**SFXN1 Sideroflexin-1, Bos taurus**

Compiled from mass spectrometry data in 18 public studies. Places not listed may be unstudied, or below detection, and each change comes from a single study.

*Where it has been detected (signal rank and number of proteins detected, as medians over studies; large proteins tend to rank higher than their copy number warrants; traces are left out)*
- kidney — no. 300 of 5200 (1 study)
- granulosa cells — no. 290 of 4100 (1 study)
- cerebral cortex — no. 300 of 1200 (1 study)
- MDBK cells (Bos taurus with Caprine alphaherpesvirus 1) — no. 750 of 3100 (1 study)
- MDBK cells — no. 770 of 3100 (1 study)
- arcuate nucleus — no. 950 of 4300 (1 study)
- anterior pituitary — no. 1100 of 3800 (1 study)
- embryo — no. 760 of 1700 (1 study)
- endometrial epithelial cells — no. 930 of 1700 (1 study)
- cumulus cells — no. 1100 of 2100 (1 study)
- 4-6 cell embryo — no. 990 of 1600 (1 study)
- 8-12 cell embryo — no. 980 of 1600 (1 study)
- corpus luteum — no. 1100 of 1700 (1 study)
- blastocyst — no. 1300 of 2200 (2 studies, 1200 to 1500)
- rumen epithelium — no. 1600 of 3000 (1 study)
- myoblasts — no. 2800 of 4800 (1 study)

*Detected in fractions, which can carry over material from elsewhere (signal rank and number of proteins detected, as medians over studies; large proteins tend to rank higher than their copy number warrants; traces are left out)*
- retinal rod outer segment discs, membranes — no. 86 of 380 (1 study)
- rod outer segments, membranes — no. 260 of 2900 (1 study)
- liver, membranes — no. 170 of 1000 (1 study)

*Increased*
- conventional differentiation medium vs undifferentiated myoblasts in myoblast medium [primary bovine myoblast lines derived from skeletal muscle and expanded in culture]: 1.7-fold (n=2)

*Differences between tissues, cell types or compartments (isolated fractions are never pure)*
- endometrium vs oviduct [Bos taurus decellularized extracellular matrix]: 3.2-fold lower (n=10)